# MAP3K2 – Mitogen-activated protein kinase kinase kinase 2, Homo sapiens

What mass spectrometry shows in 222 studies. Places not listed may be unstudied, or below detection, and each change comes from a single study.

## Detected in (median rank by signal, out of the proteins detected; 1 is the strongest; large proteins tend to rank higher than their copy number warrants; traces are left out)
* MO3.13 cells	no. 640 of 1400 (2 studies, 610 to 670)
* AGS cells	no. 1700 of 5200 (2 studies, 1400 to 1900)
* IMR-90 cells	no. 2300 of 7500 (1 study)
* EBC-1 cells	no. 2400 of 7100 (1 study)
* neutrophils	no. 1800 of 4100 (2 studies, 1800 to 1900)
* monocyte-derived macrophages	no. 2200 of 5800 (2 studies, 1000 to 3400)
* SK-MEL-28 cells	no. 3300 of 11000 (1 study)
* Ramos cells	no. 2800 of 6800 (1 study)
* LNCaP cells	no. 2700 of 6300 (2 studies, 2500 to 2800)
* prostate cancer cells	no. 3300 of 9600 (1 study)
* blood neutrophils	no. 2200 of 4100 (5 studies, 1600 to 2800)
* SKOV3-IP1 cells	no. 2700 of 6300 (1 study)
* iPSC-derived midbrain progenitor cells	no. 2800 of 6700 (1 study)
* iPSC-derived retinal pigment epithelium	no. 3100 of 7600 (1 study)
* iPSC-derived microglia	no. 2900 of 6700 (2 studies, 2600 to 3200)
* A-498 cells	no. 3100 of 7400 (1 study)
* Huh7 cells	no. 3600 of 9800 (3 studies, 3100 to 6300)
* DU145 cells	no. 2900 of 6000 (1 study)
* SK-N-BE(2) cells	no. 3200 of 7600 (1 study)
* bronchoalveolar lavage fluid	no. 2600 of 4600 (1 study)
* LS180 cells	no. 4000 of 11000 (1 study)
* urothelial cells	no. 3400 of 7500 (1 study)
* HAP1 cells	no. 3600 of 8100 (4 studies, 720 to 5900)
* cervical squamous cell carcinoma cells	no. 3200 of 6300 (1 study)
* urothelial cells (Homo sapiens with BK polyomavirus)	no. 3500 of 7500 (1 study)
* Flp-In 293 cells	no. 3600 of 7700 (1 study)
* melanoma	no. 3500 of 7300 (1 study)
* A431 cells	no. 3700 of 7900 (1 study)
* lung tumor	no. 3500 of 6800 (2 studies, 3000 to 4000)
* liver	no. 3400 of 6300 (2 studies, 2700 to 4100)
* NCI-H1975 cells	no. 3800 of 7900 (1 study)
* NCI-H929 cells	no. 4000 of 8500 (1 study)
* kidney tubular epithelial cells	no. 4100 of 9200 (1 study)
* Calu-3 cells (Homo sapiens with Severe acute respiratory syndrome coronavirus 2)	no. 3800 of 7400 (1 study)
* OECM-1 cells	no. 3600 of 6700 (1 study)
* MV4-11 cells	no. 4000 of 8400 (2 studies, 3400 to 4700)
* microglia	no. 3800 of 7200 (1 study)
* 1321N1 cells	no. 4600 of 11000 (1 study)
* foreskin fibroblasts	no. 4200 of 9000 (1 study)
* T cells	no. 3200 of 5100 (1 study)
* Jurkat cells	no. 3900 of 7500 (7 studies, 3100 to 4600)
* SK-MEL-2 cells	no. 4000 of 8000 (1 study)
* iPSC-derived macrophages	no. 3800 of 7200 (2 studies, 3300 to 4300)
* BLM cells	no. 3900 of 7700 (1 study)
* peripheral blood mononuclear cells	no. 3600 of 6300 (2 studies, 3100 to 4100)
* NCI-H2030 cells	no. 4000 of 7900 (1 study)
* ERα-CALUX cells	no. 3100 of 4700 (1 study)
* embryoid bodies	no. 4500 of 9500 (1 study)
* SNU-387 cells	no. 3700 of 6300 (2 studies, 2900 to 4400)
* HCCLM3 cells	no. 3600 of 5800 (1 study)
* cancer cell lines	no. 4000 of 7300 (1 study)
* induced pluripotent stem cells	no. 4600 of 9600 (1 study)
* D283 Med cells	no. 4600 of 9600 (1 study)
* pancreatic islets	no. 3200 of 4700 (1 study)
* MCF-7 cells	no. 4300 of 8100 (6 studies, 2600 to 5500)
* colorectal tumor	no. 4700 of 10000 (1 study)
* OVCAR-8 cells	no. 3900 of 6600 (1 study)
* thoracic aorta	no. 4000 of 6800 (1 study)
* A549 cells	no. 4100 of 7300 (11 studies, middle half 3800 to 4400)
* VL-17A cells	no. 3800 of 6100 (1 study)
* metastatic pancreatic ductal adenocarcinoma tumor	no. 4100 of 7000 (1 study)
* renal proximal tubular epithelial cells (Homo sapiens with BK polyomavirus)	no. 4200 of 7500 (1 study)
* renal proximal tubular epithelial cells	no. 4200 of 7500 (1 study)
* MM.1S cells	no. 4300 of 7600 (2 studies, 3900 to 4700)
* LPS141 cells	no. 4400 of 8200 (1 study)
* U2OS cells	no. 4200 of 7500 (8 studies, middle half 2800 to 4400)
* A549-ACE2 cells (Homo sapiens with Severe acute respiratory syndrome coronavirus 2)	no. 3900 of 6300 (1 study)
* PANC-1 cells	no. 4400 of 7800 (3 studies, 1100 to 5100)
* A549-ACE2 cells	no. 4000 of 6300 (1 study)
* trophectoderm-like cells	no. 4700 of 8600 (1 study)
* HEK293 cells	no. 4400 of 7700 (15 studies, middle half 3800 to 5000)
* U937 cells	no. 3900 of 5800 (2 studies, 3000 to 4700)
* BT-20 cells	no. 4600 of 8100 (1 study)
* memory T cells	no. 3800 of 5500 (1 study)
* GAMG cells	no. 4200 of 7000 (2 studies, 3900 to 4600)
* H1299 cells	no. 4400 of 7500 (2 studies, 3800 to 5100)
* SK-MEL-147 cells	no. 4600 of 8000 (1 study)
* intestinal epithelial cell monolayers	no. 3800 of 5500 (1 study)
* HT-29 cells	no. 4700 of 8300 (4 studies, 4100 to 5200)
* HaCaT cells	no. 4700 of 8400 (3 studies, 3900 to 5800)
* SUM159PT cells	no. 4100 of 6400 (3 studies, 3800 to 4700)
* MDA-MB-231 cells	no. 4200 of 6600 (3 studies, 3600 to 5500)
* NCI-H1568 cells	no. 4400 of 7200 (1 study)
* articular chondrocytes	no. 4400 of 7200 (1 study)
* K029A cells	no. 4200 of 6600 (1 study)
* SW480 cells	no. 4600 of 7900 (5 studies, 1800 to 5700)
* SaOS-2 cells	no. 4400 of 7000 (1 study)
* WM239A cells	no. 4400 of 7200 (1 study)
* embryonic stem cells	no. 5100 of 9300 (2 studies, 4800 to 5300)
* MFM223 and MDA-MB-231 cells	no. 4400 of 6900 (1 study)
* HCT116 cells	no. 5000 of 8800 (4 studies, 3600 to 5600)
* U-87 MG cells	no. 4600 of 7400 (1 study)
* JJN-3 cells	no. 4900 of 8400 (1 study)
* SW620 cells	no. 4700 of 7900 (1 study)
* MRC-5 cells	no. 4100 of 5900 (1 study)
* AML cells	no. 4400 of 6600 (1 study)
* MDA-MB-468 cells	no. 5100 of 8800 (2 studies, 4300 to 5800)
* lymphoma cell lines	no. 5200 of 9100 (1 study)
* breast tumor	no. 4400 of 6700 (1 study)
* SH-SY5Y cells	no. 5200 of 9400 (3 studies, 4400 to 6100)
* hESC-derived organoids	no. 4600 of 7200 (1 study)
* PC-3 cells	no. 4700 of 7500 (4 studies, 2700 to 6000)
* K562 cells	no. 4700 of 7500 (1 study)
* MD55A3 cells	no. 4800 of 7700 (1 study)
* RKO cells	no. 4700 of 7300 (3 studies)
* SNU-C5 cells	no. 4900 of 8000 (1 study)
* THP-1 cells	no. 4600 of 7100 (1 study)
* HepG2 cells	no. 4900 of 7800 (5 studies, 3700 to 5800)
* SNU-C5 cells (Homo sapiens with Escherichia coli)	no. 5200 of 9100 (1 study)
* kidney	no. 4400 of 6400 (1 study)
* A549 cells (Homo sapiens with Influenza A virus)	no. 5100 of 8600 (1 study)
* Flp-In T-REx 293 cells	no. 5000 of 8300 (1 study)
* ARPE-19 cells	no. 5000 of 8300 (1 study)
* iPSC-derived dopaminergic neurons	no. 5200 of 8800 (1 study)
* BT-549 cells	no. 4800 of 7500 (1 study)
* intestinal organoid monolayers (Homo sapiens with microbial community)	no. 4400 of 6300 (1 study)
* retinal pigment epithelium	no. 4700 of 7100 (1 study)
* giant cell tumor of bone cells	no. 4700 of 7000 (1 study)
* mesenchymal stem cells	no. 4900 of 7500 (1 study)
* MIA PaCa-2 cells	no. 5000 of 7800 (2 studies, 4000 to 5900)
* LP-1 cells	no. 5100 of 8100 (1 study)
* A375 cells	no. 5400 of 9000 (1 study)
* HEK293 Flp-In cells	no. 5200 of 8400 (1 study)
* 1BR3-hTERT cells	no. 4900 of 7400 (1 study)
* QBI-293 cells	no. 4800 of 7000 (1 study)
* lung	no. 5700 of 9800 (2 studies, 5400 to 6000)
* iPSC-derived astrocytes (Homo sapiens with JC polyomavirus)	no. 5000 of 7600 (1 study)
* HEK293T cells	no. 5100 of 7800 (9 studies, middle half 4100 to 5400)
* glioblastoma cells	no. 5400 of 8700 (2 studies, 3900 to 6900)
* osteosarcoma cells	no. 4900 of 7100 (1 study)
* HT-1080 cells	no. 5500 of 8900 (1 study)
* OCI-Ly1 cells	no. 5300 of 7900 (1 study)
* OPM-2 cells	no. 5300 of 8100 (1 study)
* Merkel cell carcinoma xenograft tumor (Homo sapiens with Mus musculus)	no. 6200 of 11000 (1 study)
* SEM cells	no. 5400 of 8100 (1 study)
* LS1034 cells	no. 5500 of 7900 (1 study)
* cultured cancer cells	no. 5800 of 8300 (1 study)
* head and neck squamous cell carcinoma tumor	no. 6200 of 9200 (1 study)
* T-REx-293 cells	no. 6200 of 8900 (1 study)

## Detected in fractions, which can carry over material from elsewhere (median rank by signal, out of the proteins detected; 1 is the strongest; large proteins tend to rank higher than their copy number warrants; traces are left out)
* IMR-90 cells, soluble fraction	no. 1600 of 7100 (1 study)

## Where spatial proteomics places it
* cytosol	U2OS cells, NCI-H727 cells
* cytosol, including cytoskeleton	U251 cells

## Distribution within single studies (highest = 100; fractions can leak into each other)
* pleura cancer cell lines 100, kidney cancer cell lines 64, endometrium cancer cell lines 60, central nervous system cancer cell lines 52, down to thyroid cancer cells 26
* foreskin fibroblasts 100, embryoid bodies 65, embryonic stem cells 56
* foreskin fibroblasts 100, embryoid bodies 64, embryonic stem cells 57
* Jurkat cells 100, MCF7 cells 96, A431 cells 96, NCI-H1975 cells 89, down to K562 cells 45
* fractions of HEK293T cells: whole 100, microsomes 62, REEP5-positive ER membrane vesicles 35

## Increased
* human Calu-3 cells | SARS-CoV-2 infection (24 h) vs mock | 1.4× (n=3)
* human HCCLM3 hepatocellular carcinoma cells | TGFB1 (10 ng/mL, 48 h) vs untreated | 1.6× (n=3)
* human HT-1080 fibrosarcoma cells | elesclomol with CuCl2 vs vehicle (DMSO) | 1.4× (n=3)
* H9 human embryonic stem cells differentiating into induced neurons by NGN2 induction | day 1 vs day 0 of neuronal differentiation | 1.4× (n=2)
* H9 human embryonic stem cells differentiating into induced neurons by NGN2 induction | day 2 vs day 0 of neuronal differentiation | 1.4× (n=2)
* H9 human embryonic stem cells differentiating into induced neurons by NGN2 induction | day 4 vs day 0 of neuronal differentiation | 1.4× (n=2)
* H9 human embryonic stem cells differentiating into induced neurons by NGN2 induction | day 6 vs day 0 of neuronal differentiation | 1.4× (n=2); this study has 2 more such comparisons
* human induced pluripotent stem cells differentiated into keratinocytes in culture | day 17 of differentiation vs day 0 | 1.7× (n=5)
* human Ff-I01 iPSCs differentiated into hepatocyte-like cells in 2D culture | day 4 of differentiation vs day 0 iPSCs | 1.7× (n=2)
* human jejunal enteroids derived from adult stem cells | apical-out suspension culture vs Matrigel culture, both in differentiation medium for 6 days | 2.7× (n=4)
* human K029A melanoma cells | pitavastatin plus GGPP vs pitavastatin alone, in BRAF-inhibitor resistant cells | 1.7× (n=3)
* human LM3 hepatocellular carcinoma cells | MALAT1 knockdown vs negative control | 2.6× (n=3)
* human MCF10A cells | TGF-β1 (10 days) vs untreated | 1.5× (n=2)
* human MIA PaCa-2 pancreatic cancer cells | hydroxychloroquine vs water control | quantified only in HCQ (n=3)
* human SEM B-cell acute lymphoblastic leukemia cells carrying an auxin-inducible degron on CTCF | CTCF degradation by IAA (48 h) vs untreated | 1.3× (n=3)
* human U1 promonocytic cells latently infected with HIV-1 | prostratin vs untreated | 1.4× (n=3)
* human U1 promonocytic cells latently infected with HIV-1 | DON plus prostratin vs untreated | 1.4× (n=3)

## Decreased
* primary B cells isolated from human peripheral blood and cultured | EBV infection (2 days) vs uninfected | 1.4× (n=3)
* primary B cells isolated from human peripheral blood and cultured | EBV infection (4 days) vs uninfected | 1.6× (n=3)
* primary B cells isolated from human peripheral blood and cultured | EBV infection (7 days) vs uninfected | 1.5× (n=3)
* primary B cells isolated from human peripheral blood and cultured | EBV infection (14 days) vs uninfected | 1.5× (n=3)
* primary B cells isolated from human peripheral blood and cultured | EBV infection (28 days) vs uninfected | 1.7× (n=3)
* human HEK293T cells | NDUFAF4 knockout vs wild type | 1.8× (n=3)
* proliferative early-passage human IMR90 lung fibroblasts | DMAG-17 (3 days) vs untreated | 1.9× (n=3)
* human induced pluripotent stem cells 201B7 vs human dermal fibroblasts HDF1388 in culture | iPSC 201B7 vs parental dermal fibroblasts | 2.1× (n=3)
* human K029A melanoma cells | pitavastatin (24 h) vs DMSO, in BRAF-inhibitor resistant cells | 1.9× (n=3)
* human K029A melanoma cells | chronic BRAF-inhibitor resistant vs parental, both DMSO-treated | 1.4× (n=3)
* human MM.1S multiple myeloma cells | E14 (1 µM, 18 h) vs DMSO | 1.6× (n=4)
* human OMM2.5 uveal melanoma cells expressing Cas9 with a doxycycline-inducible CDS2 sgRNA | doxycycline-induced CDS2 knockout vs DMSO vehicle | 1.7× (n=3)
* human PaTu-8902 pancreatic cancer cells | 500 nM brequinar (7 days) vs DMSO | 1.7× (n=3)
* human PaTu-8902 pancreatic cancer cells | 5 uM brequinar (7 days) vs DMSO | 1.3× (n=3)
* human SH-SY5Y neuroblastoma cells | differentiation for 10 days vs undifferentiated, wild type | 1.9× (n=3)
* human U251 glioblastoma cells under continuous temozolomide treatment | temozolomide for 6 days vs untreated | 1.8× (n=5)

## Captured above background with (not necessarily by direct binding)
* anti-FLAG pull-downs from human HEK293T cells co-expressing Tri1 residues 1-128-Strep | FLAG-TRAF7 WD40 pull-down vs empty FLAG vector, with Tri1 1-128-Strep co-expressed | quantified only in WD40 bait, Tri1 1-128 (n=3)
* immunoprecipitates from human JJN3 myeloma cells | anti-DCAF1 pull-down vs IgG pull-down, VPR08 (300)-treated cells | 2.7× (n=3)
* probe-labelled proteins enriched by NeutrAvidin pull-down from human Jurkat cells | probe XO44 (2 µM, 1 h) vs DMSO | 7.3× (n=3)
* XO44 probe pull-downs from human MV4-11 cells | XO44 probe vs no-probe vehicle | quantified only in Probe only (n=2)
* XO44 probe pull-downs from human MV4-11 cells | 1 µM XO44 probe vs no probe (DMSO only) | quantified only in Probe only (n=2)

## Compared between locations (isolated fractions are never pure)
* Homo sapiens CD4+ T cells | nucleus vs cytosol, resting cells | 2.5× lower (n=3)
* Homo sapiens CD4+ T cells | membrane/organelle fraction vs cytosol, resting cells | 2.7× lower (n=3)
* Homo sapiens | foreskin fibroblasts vs H9 embryonic stem cells | 1.8× higher (n=3)
* Homo sapiens | foreskin fibroblasts vs HS980 embryonic stem cells | 1.7× higher (n=3)
* human HEK293T cells expressing cleavable epitope-tagged REEP5 | microsomes vs cell lysate | 1.5× lower (n=3)

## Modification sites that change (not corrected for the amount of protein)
* S109 phosphorylation (Q9Y2U5): human cardiac myocytes (HCM) in culture | 10% serum (10 min) vs untreated | 12× higher (n=4)
* S153 phosphorylation (Q9Y2U5): human HaCaT cells | 10% serum (10 min) vs untreated | 1.5× higher (n=4)
* S153 phosphorylation (Q9Y2U5): human HCT116 cells | Salmonella infection (30 min) vs uninfected | 1.6× higher (n=3)
* S153 phosphorylation (Q9Y2U5): human hepatocellular carcinoma cells, phosphopeptide-enriched | glucagon vs vehicle | 3.1× higher (n=4)
* S153 phosphorylation (Q9Y2U5): human Jurkat T cells | activation for 18 h vs unstimulated | 2.5× higher (n=3)
* S153 phosphorylation (Q9Y2U5): human retinal pigment epithelial cells | USP7 inhibitor (2 h) vs untreated | 1.4× higher (n=3)
* S153 phosphorylation (Q9Y2U5): human RPE1 epithelial cells | DYRK1B-SFB overexpression (doxycycline, 36 h) vs DYRK1B control line | 1.3× higher (n=2)
* S153 phosphorylation (Q9Y2U5): differentiated human SGBS adipocytes at day 12 | 2 µM rosiglitazone vs solvent control | 2.5× higher (n=4)
* S153 phosphorylation (Q9Y2U5): human pluripotent stem cells differentiating into cerebral organoids | 4 days vs 0 min of differentiation | 1.7× higher (n=4)
* S153 phosphorylation (Q9Y2U5): human pluripotent stem cells differentiating into cerebral organoids | 8 days vs 0 min of differentiation | 2× higher (n=4)
* S153 phosphorylation (Q9Y2U5): human SW-480 colorectal adenocarcinoma cells | LB-100 (4 µM, 12 h) vs untreated | 2.8× higher (n=4)
* S159 phosphorylation (Q9Y2U5): human BT-474 cells | 10% serum (10 min) vs untreated | 15× lower (n=4)
* S164 phosphorylation (Q9Y2U5): differentiated human SGBS adipocytes at day 12 | 2 µM rosiglitazone vs solvent control | 1.5× lower (n=4)
* S239 phosphorylation (Q9Y2U5): human 59M ovarian cancer cells | CT45 siRNA vs control siRNA, untreated | 1.6× lower (n=4)
* S239 phosphorylation (Q9Y2U5): human HMEC-1 microvascular endothelial cells | cardiac progenitor cell EVs (30 min) vs PBS | 2× lower (n=3)
* S239 phosphorylation (Q9Y2U5): human HMEC-1 microvascular endothelial cells | calcium ionophore-derived EVs (30 min) vs PBS | 2× lower (n=3)
* S239 phosphorylation (Q9Y2U5): human Jurkat T cells | activation for 18 h vs unstimulated | 1.6× lower (n=3)
* S239 phosphorylation (Q9Y2U5): human MM.1S multiple myeloma cells | z-VAD-FMK added to carfilzomib vs carfilzomib alone | 2.2× lower (n=3)
* S239 phosphorylation (Q9Y2U5): primary human monocyte-derived macrophages differentiated in vitro from blood CD14+ monocytes | M2a (M-CSF, then IL-4 and IL-13) vs M1 (GM-CSF, then LPS and IFN-γ) | 3.5× higher (n=4)
* S239 phosphorylation (Q9Y2U5): human RPE1 epithelial cells | DYRK1B-SFB overexpression (doxycycline, 36 h) vs DYRK1B control line | 2.5× higher (n=2)
* S239 phosphorylation (Q9Y2U5): human U251 glioblastoma cells | 10 µM L41 (72 h) vs untreated | 1.7× higher (n=4)
* S294 phosphorylation (Q9Y2U5): human PC3 prostate cancer cells | 10 µM KBU2046 (4 h) vs vehicle | 1.5× higher (n=3)
* S331 phosphorylation (Q9Y2U5): human DLD-1 cells | 10% serum (10 min) vs untreated | 2.3× higher (n=4)
* S331 phosphorylation (Q9Y2U5): human HaCaT cells | 10% serum (10 min) vs untreated | 2× higher (n=4)
* S331 phosphorylation (Q9Y2U5): human MIA PaCa-2 cells | 10% serum (10 min) vs untreated | 1.6× higher (n=4)
* S331 phosphorylation (Q9Y2U5): human skin-derived mast cells cultured from skin | SCF (8 min) vs untreated | 2× higher (n=3)
* S331 phosphorylation (Q9Y2U5): human skin-derived mast cells cultured from skin | SCF (30 min) vs untreated | 1.8× higher (n=3)
* S331 phosphorylation (Q9Y2U5): human skin-derived mast cells cultured from foreskin tissue | SCF (8 min) vs untreated | 2× higher (n=3)
* S331 phosphorylation (Q9Y2U5): human skin-derived mast cells cultured from foreskin tissue | SCF (30 min) vs untreated | 1.8× higher (n=3)
* S344 phosphorylation (Q9Y2U5): human DLD-1 cells | 10% serum (10 min) vs untreated | 2.7× lower (n=4)
* S344 phosphorylation (Q9Y2U5): human HaCaT cells | 10% serum (10 min) vs untreated | 9.6× lower (n=4)
* S347 phosphorylation (Q9Y2U5): human cardiac myocytes (HCM) in culture | 10% serum (10 min) vs untreated | 3.2× lower (n=4)
* S349 phosphorylation (Q9Y2U5): human HepG2 cells | 10% serum (10 min) vs untreated | 48× lower (n=4)
* S514 phosphorylation (Q9Y2U5): human BL-2 Burkitt lymphoma cells | 30 min anti-IgM stimulation vs unstimulated, both with DMSO solvent | 1.8× higher (n=2)
* S514 phosphorylation (Q9Y2U5): human BT-474 cells | 10% serum (10 min) vs untreated | 1.5× higher (n=4)
* S514 phosphorylation (Q9Y2U5): human cardiac myocytes (HCM) in culture | 10% serum (10 min) vs untreated | 3× lower (n=4)
* Y240 phosphorylation (Q9Y2U5): human SW837 colorectal cancer cells | MRTX1257 (72 h) vs DMSO | 1.8× lower (n=4)